## Antithrombin-III (SERPINC1) in Homo sapiens [P01008] (entries 1 to 184 of 369)

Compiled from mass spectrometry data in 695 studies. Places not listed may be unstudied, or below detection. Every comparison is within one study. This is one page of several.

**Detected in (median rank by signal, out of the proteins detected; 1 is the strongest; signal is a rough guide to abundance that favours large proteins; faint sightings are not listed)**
- dental calculus (microbial community with Homo sapiens)	rank 2 of 78 (5 studies, 1 to 17)
- amniotic fluid	rank 22 of 1700 (2 studies, 20 to 23)
- exhaled breath condensate (Homo sapiens with Mycobacterium tuberculosis)	rank 9 of 240 (1 study)
- dental calculus	rank 4 of 38 (4 studies, 2 to 6)
- lymph node perfusate	rank 32 of 1500 (1 study)
- follicular fluid	rank 22 of 590 (2 studies, 19 to 24)
- wound fluid	rank 25 of 750 (1 study)
- exhaled breath condensate	rank 16 of 270 (1 study)
- aqueous humor	rank 26 of 700 (7 studies, 19 to 62)
- surgical drain fluid	rank 41 of 1700 (1 study)
- drain fluid	rank 39 of 1500 (1 study)
- synovial membrane	rank 85 of 7000 (1 study)
- dentin	rank 12 of 120 (1 study)
- cerebrospinal fluid	rank 32 of 680 (34 studies, middle half 24 to 45)
- mitral valve	rank 69 of 3000 (1 study)
- vitreous humor	rank 32 of 600 (4 studies, 27 to 93)
- trigeminal ganglion	rank 69 of 2300 (1 study)
- sonicate fluid	rank 64 of 1900 (2 studies, 63 to 66)
- carotid atherosclerotic plaque	rank 82 of 3000 (2 studies, 47 to 120)
- skull	rank 100 of 4200 (2 studies, 56 to 140)
- mural thrombus	rank 65 of 1700 (1 study)
- articular cartilage	rank 97 of 3800 (2 studies, 26 to 170)
- nasal secretions	rank 60 of 1400 (1 study)
- bronchoalveolar lavage fluid	rank 69 of 1800 (5 studies, 33 to 330)
- bronchoalveolar lavage fluid (Homo sapiens with Severe acute respiratory syndrome coronavirus 2)	rank 44 of 720 (1 study)
- aortic valve	rank 100 of 3800 (1 study)
- coronary artery	rank 55 of 880 (1 study)
- synovial fluid	rank 33 of 310 (3 studies, 24 to 33)
- metastatic pancreatic ductal adenocarcinoma tumor	rank 160 of 7000 (1 study)
- pleura	rank 150 of 5500 (1 study)
- seroma fluid	rank 29 of 210 (1 study)
- bile	rank 92 of 2000 (2 studies, 90 to 94)
- blood plasma	rank 36 of 310 (81 studies, middle half 31 to 44)
- uterine fluid	rank 100 of 2400 (1 study)
- left atrium	rank 160 of 5300 (1 study)
- Burkitt lymphoma tumor	rank 160 of 4900 (1 study)
- blood	rank 71 of 950 (3 studies, 52 to 970)
- right atrium	rank 170 of 5200 (2 studies, 160 to 190)
- skull bone marrow	rank 160 of 4300 (1 study)
- blood serum	rank 44 of 310 (38 studies, middle half 33 to 54)
- cord blood plasma	rank 31 of 150 (1 study)
- dental pulp	rank 75 of 870 (1 study)
- carotid artery	rank 120 of 2200 (1 study)
- ovary	rank 160 of 3600 (2 studies, 79 to 230)
- breast	rank 130 of 2300 (6 studies, 89 to 560)
- olfactory mucosa	rank 160 of 3300 (1 study)
- ocular surface	rank 110 of 1600 (1 study)
- femoral artery	rank 170 of 3600 (1 study)
- thoracic aorta	rank 250 of 6800 (1 study)
- right atrial appendage	rank 190 of 3900 (1 study)
- cerebrospinal fluid (Homo sapiens with Streptococcus pneumoniae)	rank 40 of 160 (1 study)
- craniopharyngioma	rank 190 of 3600 (1 study)
- lymph node	rank 150 of 2000 (1 study)
- vertebra	rank 260 of 5700 (1 study)
- inner limiting membrane	rank 89 of 670 (1 study)
- kidney tubulointerstitium	rank 290 of 6800 (1 study)
- epiretinal membrane	rank 120 of 1200 (1 study)
- blood plasma (Homo sapiens with Severe acute respiratory syndrome coronavirus 2)	rank 61 of 290 (1 study)
- head and neck squamous cell carcinoma tumor	rank 350 of 9200 (1 study)
- liver metastasis	rank 310 of 7000 (1 study)
- paraganglioma	rank 220 of 3500 (1 study)
- gingival crevicular fluid (Homo sapiens with microbial community)	rank 190 of 2500 (1 study)
- muscle-tendon tissue	rank 210 of 3000 (1 study)
- intervertebral disc	rank 140 of 1400 (1 study)
- tear fluid	rank 190 of 2400 (7 studies, 63 to 260)
- feces (microbial community with Homo sapiens)	rank 52 of 180 (3 studies, 46 to 570)
- adrenal gland	rank 310 of 6300 (3 studies, 63 to 1800)
- glomeruli	rank 240 of 3800 (2 studies, 230 to 250)
- peritoneum	rank 72 of 320 (1 study)
- mammary gland	rank 120 of 950 (1 study)
- ovarian carcinoma	rank 270 of 4400 (1 study)
- colon goblet cells	rank 340 of 6800 (1 study)
- nasal mucosa	rank 200 of 2400 (2 studies, 180 to 220)
- gingival crevicular fluid	rank 120 of 880 (1 study)
- skin	rank 220 of 2900 (13 studies, middle half 180 to 350)
- thrombus	rank 180 of 1800 (2 studies, 170 to 180)
- tear fluid and conjunctival cells	rank 140 of 1100 (1 study)
- pelvis	rank 310 of 5400 (1 study)
- meninges	rank 220 of 2800 (2 studies, 110 to 340)
- sputum	rank 130 of 960 (5 studies, 40 to 480)
- uterosacral ligament	rank 130 of 870 (1 study)
- platelet-rich fibrin	rank 58 of 180 (1 study)
- pancreatic stroma	rank 200 of 2000 (1 study)
- infrarenal aorta	rank 220 of 2300 (1 study)
- cerebral thrombus	rank 110 of 530 (1 study)
- thyroid	rank 210 of 1900 (3 studies, 210 to 1000)
- vertebra bone marrow	rank 350 of 5400 (1 study)
- kidney cortex	rank 330 of 4600 (2 studies)
- lung	rank 260 of 2900 (10 studies, middle half 180 to 920)
- colon submucosa/wall	rank 270 of 3000 (1 study)
- stool microbiome (microbial community with Homo sapiens)	rank 140 of 720 (1 study)
- left atrial appendage	rank 240 of 2200 (1 study)
- abdominal aorta	rank 130 of 600 (1 study)
- urine	rank 160 of 900 (13 studies, middle half 120 to 280)
- sural nerve	rank 160 of 920 (1 study)
- lymph	rank 84 of 250 (1 study)
- pancreatic tumor	rank 270 of 2600 (3 studies, 230 to 280)
- vertebral bone marrow	rank 160 of 760 (1 study)
- stool	rank 110 of 370 (1 study)
- IVF culture medium	rank 54 of 88 (1 study)
- Merkel cell carcinoma xenograft tumor (Homo sapiens with Mus musculus)	rank 600 of 11000 (1 study)
- outer annulus fibrosus	rank 220 of 1500 (1 study)
- visceral adipose tissue	rank 280 of 2300 (3 studies, 230 to 310)
- feces	rank 150 of 610 (1 study)
- ovarian tumor	rank 520 of 7300 (3 studies, 170 to 1300)
- prostate tumor xenograft	rank 240 of 1500 (1 study)
- breast lobules	rank 180 of 900 (1 study)
- liver spheroids	rank 480 of 5900 (1 study)
- interventricular septum	rank 460 of 5400 (1 study)
- breast milk	rank 130 of 460 (1 study)
- pancreatic tumor stroma	rank 290 of 1900 (1 study)
- inner foreskin	rank 160 of 580 (1 study)
- kidney	rank 350 of 2700 (10 studies, middle half 280 to 520)
- anterior lens capsule	rank 490 of 5500 (1 study)
- pelvis bone marrow	rank 500 of 5500 (1 study)
- dermal interstitial fluid	rank 240 of 1300 (1 study)
- chorionic villi	rank 190 of 770 (1 study)
- subcutaneous adipose tissue	rank 390 of 3100 (4 studies, 220 to 770)
- intervertebral disc (Homo sapiens with Mycobacterium tuberculosis)	rank 260 of 1400 (1 study)
- melanoma	rank 550 of 6100 (2 studies, 390 to 710)
- vagina (microbial community with Homo sapiens)	rank 160 of 520 (1 study)
- outer foreskin	rank 180 of 600 (1 study)
- adrenal medulla	rank 370 of 2400 (1 study)
- left ventricle	rank 540 of 5000 (5 studies, 310 to 800)
- colon mucosa	rank 460 of 3700 (4 studies, 260 to 580)
- seminal vesicle	rank 320 of 1800 (1 study)
- thyroid gland	rank 480 of 4000 (3 studies, 140 to 730)
- oral squamous cell carcinoma	rank 520 of 4600 (1 study)
- medulloblastoma tumor	rank 710 of 8300 (1 study)
- decidua	rank 350 of 1900 (1 study)
- saliva (microbial community with Homo sapiens)	rank 270 of 1100 (1 study)
- dermis	rank 340 of 1800 (2 studies, 180 to 510)
- lung tumor	rank 560 of 4700 (5 studies, 400 to 1300)
- saliva	rank 220 of 750 (12 studies, middle half 190 to 310)
- glomerulus	rank 350 of 1800 (5 studies, 130 to 540)
- prostate	rank 420 of 2500 (5 studies, 210 to 1000)
- glioblastoma tumor	rank 470 of 3100 (1 study)
- medulloblastoma	rank 740 of 7700 (2 studies, 690 to 790)
- tumor interstitial fluid	rank 320 of 1400 (2 studies, 240 to 400)
- peripheral nerve	rank 180 of 450 (1 study)
- ileum	rank 540 of 3500 (1 study)
- liver	rank 620 of 4700 (21 studies, middle half 400 to 940)
- urinary bladder	rank 500 of 3100 (2 studies, 270 to 740)
- colon	rank 560 of 3500 (8 studies, middle half 330 to 830)
- heart left ventricle	rank 540 of 3100 (5 studies, 260 to 1300)
- esophagus	rank 580 of 3400 (5 studies, 370 to 1500)
- colorectal tumor	rank 640 of 4000 (5 studies, 490 to 810)
- skeletal muscle interstitial fluid	rank 200 of 380 (1 study)
- breast tumor	rank 580 of 3100 (8 studies, middle half 260 to 1000)
- sweat	rank 320 of 940 (1 study)
- type 2 skeletal muscle fibers	rank 460 of 1900 (1 study)
- tumor	rank 850 of 6200 (1 study)
- intermediate monocytes	rank 690 of 4100 (1 study)
- brain	rank 820 of 5700 (2 studies, 650 to 1000)
- soleus muscle	rank 750 of 4700 (2 studies, 370 to 1100)
- rectal cancer	rank 710 of 4000 (1 study)
- red blood cells	rank 310 of 710 (2 studies, 290 to 320)
- heart	rank 640 of 3100 (4 studies, 510 to 1300)
- pancreatic tumor epithelium	rank 650 of 3200 (1 study)
- seminal plasma	rank 320 of 780 (1 study)
- glioblastoma	rank 520 of 2000 (4 studies, 320 to 730)
- type 1 skeletal muscle fibers	rank 520 of 1900 (1 study)
- tubulointerstitium	rank 430 of 1300 (1 study)
- left ventricle myocardium	rank 630 of 2700 (3 studies, 290 to 1800)
- municipal wastewater influent (microbial community with Homo sapiens)	rank 1200 of 9000 (1 study)
- dental plaque (microbial community with Homo sapiens)	rank 630 of 2500 (1 study)
- teratoma	rank 740 of 3400 (1 study)
- kidney tubules	rank 910 of 5000 (1 study)
- pancreas	rank 860 of 4400 (4 studies, 740 to 1500)
- hepatocytes	rank 770 of 3500 (7 studies, 400 to 1200)
- exocrine pancreas parenchyma	rank 670 of 2500 (1 study)
- cartilage	rank 340 of 620 (1 study)
- myocardium	rank 720 of 2800 (1 study)
- fibroblastic foci	rank 610 of 2000 (2 studies, 520 to 690)
- hepatocyte spheroids	rank 780 of 3200 (3 studies, 290 to 1300)
- mature scar	rank 520 of 1400 (1 study)
- intestine	rank 660 of 2200 (1 study)
- semen	rank 530 of 1300 (2 studies, 430 to 620)
- bile duct	rank 780 of 2800 (2 studies, 240 to 1300)
- skeletal muscle fibers	rank 740 of 2400 (5 studies, 400 to 1500)
- meningioma	rank 600 of 1600 (2 studies, 570 to 640)
- jejunal mucosa	rank 1200 of 6400 (1 study)
- lung adenocarcinoma	rank 1100 of 4800 (2 studies, 680 to 1400)
- high-grade glioma	rank 930 of 3500 (2 studies, 700 to 1200)